**Nsl1, NSL1 component of MIS12 kinetochore complex, Rattus norvegicus**

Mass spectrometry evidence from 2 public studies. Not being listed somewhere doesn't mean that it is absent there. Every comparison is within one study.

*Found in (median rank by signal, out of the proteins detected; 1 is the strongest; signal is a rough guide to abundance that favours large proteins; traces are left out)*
heart primordium; no. 3600 of 7200 (1 study)
primitive heart tube; no. 4400 of 7100 (1 study)

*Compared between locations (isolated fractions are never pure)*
Rattus norvegicus INS-1E cells | nucleus vs total lysate | 4.7× higher (n=3)